**Mus musculus WW domain-containing adapter protein with coiled-coil (Wac)**

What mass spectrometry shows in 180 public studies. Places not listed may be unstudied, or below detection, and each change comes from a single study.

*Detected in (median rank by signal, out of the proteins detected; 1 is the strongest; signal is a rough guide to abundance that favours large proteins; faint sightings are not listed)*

fetal liver HSPCs	no. 180 of 3800 (1 study)
marginal zone B cells	no. 640 of 4900 (1 study)
splenic marginal zone B cells	no. 650 of 4900 (1 study)
natural killer cells	no. 1700 of 4600 (1 study)
preCFU-E bone marrow progenitors	no. 1800 of 4400 (1 study)
preMegE bone marrow progenitors	no. 1800 of 4200 (1 study)
bone marrow pro/pre-B cells	no. 1800 of 4200 (1 study)
B16-F10 cells	no. 2500 of 7400 (1 study)
embryo head	no. 2500 of 7400 (1 study)
blood progenitor cells	no. 2700 of 8300 (1 study)
Ba/F3 cells	no. 2300 of 5300 (2 studies, 2000 to 2500)
MutuDC cells	no. 2500 of 6400 (1 study)
colon epithelial cells	no. 2700 of 7300 (2 studies, 2300 to 3100)
B cells	no. 2500 of 6000 (3 studies, 2200 to 3000)
CD4+ T cells	no. 2800 of 7100 (6 studies, 2500 to 3600)
retina	no. 2700 of 6700 (4 studies, 2300 to 4300)
Th2 cells	no. 2800 of 7200 (2 studies, 2500 to 3100)
E0771 cells	no. 2600 of 6000 (1 study)
bone marrow inflammatory monocytes	no. 2800 of 6700 (1 study)
lymph node T cells	no. 2900 of 7000 (1 study)
glomerular endothelial cells	no. 2300 of 4000 (1 study)
round spermatids	no. 2800 of 6100 (2 studies, 1800 to 3800)
posterior presomitic mesoderm	no. 3200 of 7400 (1 study)
forebrain excitatory neurons	no. 2500 of 4700 (1 study)
naive CD8+ T cells	no. 2600 of 4700 (2 studies, 2500 to 2700)
Hoxb8 progenitor cells	no. 2600 of 4800 (1 study)
ovary	no. 3300 of 7900 (1 study)
cortical neurons	no. 3100 of 6900 (3 studies, 2500 to 3600)
microglia	no. 3100 of 6700 (4 studies, 2700 to 4800)
neocortex	no. 2800 of 5100 (1 study)
spleen B cells	no. 3000 of 5900 (2 studies, 2100 to 3800)
muscle stem cells	no. 3200 of 6900 (1 study)
cultured microglia	no. 3300 of 7000 (1 study)
bone marrow-derived macrophages	no. 3500 of 7800 (3 studies, 2500 to 4300)
AML cells	no. 2900 of 5600 (1 study)
spermatocytes	no. 3300 of 7000 (1 study)
bone marrow neutrophils	no. 2600 of 4200 (1 study)
ML-1 cells	no. 3400 of 7000 (1 study)
kidney medullary cells	no. 2700 of 4200 (1 study)
anterior presomitic mesoderm	no. 3600 of 7500 (1 study)
somites	no. 3600 of 7500 (1 study)
naive CD4+ T cells	no. 2800 of 4500 (1 study)
mast cells	no. 3400 of 6600 (1 study)
embryonic cerebral cortex	no. 3300 of 6200 (2 studies, 2900 to 3600)
CD8+ T cells	no. 3400 of 6800 (9 studies, middle half 3200 to 4100)
activated B cells	no. 3700 of 7800 (2 studies, 3500 to 3900)
Hoxb8-derived neutrophils	no. 2600 of 3900 (1 study)
heart	no. 3000 of 4900 (1 study)
peritoneal exudate cells	no. 2900 of 4700 (1 study)
bone marrow monocytes	no. 2700 of 4100 (1 study)
podocytes	no. 3700 of 7400 (1 study)
cerebellum	no. 3500 of 6600 (3 studies, 1500 to 4000)
immortalized bone marrow-derived macrophages	no. 3300 of 5700 (2 studies, 2400 to 4100)
testis	no. 4000 of 8600 (3 studies, 3000 to 5400)
activated splenocytes	no. 3100 of 5000 (1 study)
cytotoxic T cells	no. 3600 of 6700 (4 studies, 2700 to 4100)
T cells	no. 3400 of 6100 (3 studies, 2700 to 3900)
spleen	no. 4100 of 8500 (4 studies, 3100 to 5000)
colon (Mus musculus with Citrobacter rodentium)	no. 3100 of 4700 (1 study)
NIH-3T3 cells	no. 3600 of 6200 (2 studies, 2800 to 4300)
primary neurons	no. 4300 of 9200 (1 study)
hepatoma cells	no. 4200 of 8600 (1 study)
neuroblastoma tumor	no. 4200 of 8200 (2 studies, 4000 to 4400)
spermatogonia	no. 3900 of 7300 (1 study)
LLC cells	no. 3400 of 5500 (1 study)
embryonic fibroblasts	no. 3700 of 6500 (12 studies, middle half 2900 to 4100)
primary myoblasts	no. 3300 of 5000 (2 studies, 2800 to 3900)
pluripotent stem cells	no. 3900 of 7000 (1 study)
mIMCD3 cells	no. 3500 of 5500 (1 study)
spinal cord neural stem cells	no. 3500 of 5400 (1 study)
MIN6 cells	no. 4400 of 8300 (1 study)
astrocytes	no. 3600 of 5500 (1 study)
MEF cells	no. 3500 of 5100 (1 study)
BMA3.1A7 cells	no. 3600 of 5500 (1 study)
thymus	no. 4400 of 7900 (2 studies, 4100 to 4600)
kidney	no. 4600 of 8700 (2 studies, 3800 to 5300)
head	no. 3800 of 5800 (1 study)
hematopoietic progenitor cells	no. 4000 of 6600 (1 study)
glomeruli	no. 4900 of 9700 (1 study)
pancreatic cancer cells	no. 4200 of 7100 (1 study)
BV-2 cells	no. 4300 of 7100 (2 studies, 3100 to 5400)
peritoneal macrophages	no. 4200 of 6800 (1 study)
brain	no. 4900 of 9400 (3 studies, 4300 to 5200)
glomerulus	no. 4100 of 6300 (1 study)
embryonic stem cells	no. 4100 of 6400 (11 studies, middle half 3000 to 4500)
spinal cord stem cell cultures	no. 4600 of 7700 (1 study)
cardiac outflow tract	no. 4100 of 6200 (1 study)
colon	no. 5100 of 9400 (2 studies, 4400 to 5800)
cerebral cortex	no. 4400 of 6800 (3 studies, 2600 to 4600)
liver	no. 4300 of 6600 (11 studies, middle half 3500 to 5100)
C2C12 cells	no. 4500 of 7200 (1 study)
intestine	no. 4700 of 7800 (2 studies, 4000 to 5500)
CGR8 cells	no. 4200 of 6000 (1 study)
tenocytes	no. 4300 of 6200 (1 study)
hypothalamus	no. 4400 of 6300 (1 study)
pancreatic islets	no. 5100 of 8400 (3 studies, 3800 to 5200)
IMG microglial cells	no. 4900 of 7700 (2 studies, 4600 to 5200)
hippocampus	no. 5100 of 8000 (2 studies, 4800 to 5300)
lung	no. 5500 of 9100 (3 studies, 5300 to 5700)
kidney glomerulus	no. 5400 of 8800 (1 study)

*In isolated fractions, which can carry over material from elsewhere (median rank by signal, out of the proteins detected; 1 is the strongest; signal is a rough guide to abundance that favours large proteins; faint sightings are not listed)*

embryonic stem cells, chromatin	no. 1200 of 5400 (2 studies, 610 to 1700)
embryonic stem cells, nucleus	no. 1500 of 6700 (1 study)

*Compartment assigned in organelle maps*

nucleus	liver

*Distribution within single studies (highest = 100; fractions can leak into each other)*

microglia 100, cultured microglia 23, BV-2 cells 13

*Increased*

B cells purified from lymph nodes of adult C57BL/6 mice; anti-CD40 + IL-4 (40 h) vs naive: 1.5x (n=3)
B cells purified from lymph nodes of adult C57BL/6 mice; anti-IgM + anti-CD40 + IL-4 (40 h) vs naive: 1.5x (n=3)
B cells purified from lymph nodes of adult C57BL/6 mice; anti-IgM + IL-4 (40 h) vs naive: 1.7x (n=3)
CD8 T cells from spleen of mice; Ant2 knockout vs wild type: quantified only in Ant2 knockout (n=5)
mouse embryonic stem cell-derived gastruloids; 120 h vs 0 h: 1.5x (n=3)
liver of mice; advanced NASH (fibrotic) vs normal: 2x (n=8)

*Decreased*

primary cortical neurons cultured from E16.5 C57BL/6 mouse embryos; NMDA-induced chemical LTD vs untreated: 1.5x (n=4)
mouse E14Tg2a embryonic stem cells; 2iL to serum/LIF for 7 days vs 2iL: 1.6x (n=3)
kidney of C57BL/6J mice; 4 weeks vs 1 week of age: 1.9x (n=10)

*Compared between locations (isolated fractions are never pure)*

Mus musculus nuclear extract; lung vs liver, ZT7: 2.3x lower (n=3)
mouse neural stem cells; nucleus vs cytosol: 1.9x higher (n=4)
Mus musculus; podocytes vs endothelial cells: quantified only in endothelial (n=5)

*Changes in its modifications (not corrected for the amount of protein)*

S265 phosphorylation (Q924H7): mouse 3T3-L1 adipocytes differentiated in culture; insulin (100 nM, 10 min) vs no insulin, in control cells: 2.1x higher (n=6)
S265 phosphorylation (Q924H7): mouse 3T3-L1 adipocytes differentiated in culture; insulin (100 nM, 10 min) vs no insulin, in dexamethasone-treated cells: 2.3x higher (n=4)
S265 phosphorylation (Q924H7): mouse 3T3-L1 adipocytes differentiated in culture; chronic insulin vs untreated, both insulin-stimulated: 1.9x lower (n=4)
S266 phosphorylation (Q924H7): 3T3-L1 adipocytes differentiated in culture from fibroblasts; BCNU and auranofin (2 h) vs untreated, both stimulated with insulin: 2.2x higher (n=4)
S266 phosphorylation (Q924H7): mouse Ba/F3 pro-B cells expressing JAK2; ruxolitinib and EPO vs EPO alone, wild-type JAK2: 1.7x lower (n=4)
S308 phosphorylation (Q924H7): cultured hippocampal neurons from mouse embryos (DIV21); high KCl (56 mM, 5 min) vs low KCl (5.6 mM, 5 min): 1.6x higher (n=4)
S436 phosphorylation (Q924H7): mouse NMuMG mammary epithelial cells stably expressing the indicated construct; Fgfr2 lacking exon 18 overexpression vs GFP: 1.6x higher (n=4)
S525 phosphorylation (Q924H7): mouse Ba/F3 pro-B cells expressing JAK2; JAK2 V617F vs wild-type JAK2, both untreated: 1.9x higher (n=4)
S53 phosphorylation (Q924H7): quiescent primary lung fibroblasts from mice, grown to confluence in culture; 32 °C vs 37 °C, both in 350 mOsm/l medium: 1.6x lower (n=2)
S537 phosphorylation (Q924H7): mouse 3T3-L1 adipocytes differentiated in culture; TNF vs untreated, both unstimulated: 3.2x higher (n=4)
S64 phosphorylation (Q924H7): mouse Ba/F3 pro-B cells expressing JAK2; EPO vs untreated, wild-type JAK2: 3x lower (n=4)
S64+Y69+S70 phosphorylation (Q924H7): cortex of 4-6 week-old mice; TrkC D240A;D242A knock-in vs wild type: 1.4x lower (n=4)
T293 phosphorylation (Q924H7): mouse Ba/F3 pro-B cells expressing JAK2; ruxolitinib and EPO vs EPO alone, wild-type JAK2: 1.7x lower (n=4)
T293 phosphorylation (Q924H7): ULK1/ULK2 double knockout mouse embryonic fibroblasts; HBSS starvation (1 h) vs fed DMEM, in ULK1-re-expressing cells: 2.3x lower (n=5)
T457 phosphorylation (Q924H7): 3T3-L1 adipocytes differentiated in culture from fibroblasts; BCNU and auranofin (2 h) vs untreated, both stimulated with insulin: 1.5x lower (n=4)
T471 phosphorylation (Q924H7): mouse embryonic stem cells grown in SILAC medium; etoposide (0.5 µM, 4 h) vs untreated: 1.7x lower (n=2)
T538 phosphorylation (Q924H7): mouse 3T3-L1 adipocytes differentiated in culture; insulin (100 nM, 10 min) vs no insulin, in control cells: 2.5x higher (n=6)
T538 phosphorylation (Q924H7): mouse 3T3-L1 adipocytes differentiated in culture; TNF vs untreated, both unstimulated: 4x higher (n=4)